## GBF1 G-box-binding factor 1 in Arabidopsis thaliana

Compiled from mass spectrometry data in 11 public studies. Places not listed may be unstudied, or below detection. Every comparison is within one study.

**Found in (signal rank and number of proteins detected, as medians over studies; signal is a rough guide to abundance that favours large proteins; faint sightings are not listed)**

• whole plant | #2400 of 10000 (1 study)
• seedling | #2700 of 5400 (5 studies, 2200 to 4600)

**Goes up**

• nitrogen starvation vs control with nitrogen — Arabidopsis thaliana Col-0 plants — 1.6-fold (n=4)

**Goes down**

• lon1-1 mutant vs wild type Col-0 — 8-day-old dark-grown seedlings of Arabidopsis thaliana — 1.7-fold (n=3)
• nitrogen starvation vs control with nitrogen, in atg5 knockout — Arabidopsis thaliana plants — quantified only in atg5 control (n=4)

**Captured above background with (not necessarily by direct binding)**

• GBPL3-TurboID-3HA pull-down vs wild-type control pull-down — streptavidin pull-downs from biotin-treated 7-day-old Arabidopsis thaliana seedlings — quantified only in GBPL3 bait (n=2)
• ACINUSΔRSB-TurboID vs TurboID-YFP control — streptavidin pull-downs from 10-day-old Arabidopsis thaliana seedlings — 3.8-fold (n=3)
• PININ-TurboID vs TurboID-YFP control — streptavidin pull-downs from 10-day-old Arabidopsis thaliana seedlings — quantified only in PININ-TurboID (n=3)
• CRWN3-TurboID pull-down vs wild-type control — streptavidin pull-downs from one-week-old Arabidopsis thaliana seedlings — quantified only in CRWN3 bait (n=3)
• ACINUS ΔRSB-TurboID pull-down vs YFP-TurboID control — streptavidin pull-downs from biotin-treated Arabidopsis thaliana seedlings expressing TurboID fusions — 3.1-fold (n=3)